## Spata19 – Spermatogenesis-associated protein 19, mitochondrial, Rattus norvegicus [Q920Q3]

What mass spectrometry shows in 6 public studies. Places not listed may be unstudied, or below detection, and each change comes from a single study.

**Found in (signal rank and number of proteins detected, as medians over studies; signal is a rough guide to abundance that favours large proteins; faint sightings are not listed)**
• testis | #1500 of 3000 (4 studies, 660 to 1900)
• Sertoli cells | #2500 of 4400 (1 study)

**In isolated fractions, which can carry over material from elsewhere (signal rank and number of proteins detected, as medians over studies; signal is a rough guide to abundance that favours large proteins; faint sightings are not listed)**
• spermatids, manchette | #200 of 1700 (1 study)

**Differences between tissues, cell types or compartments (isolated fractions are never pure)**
• testis vs liver, both fresh frozen, in Rattus norvegicus: quantified only in testis frozen (n=4)
• testis vs kidney, in Rattus norvegicus: quantified only in testis (n=4)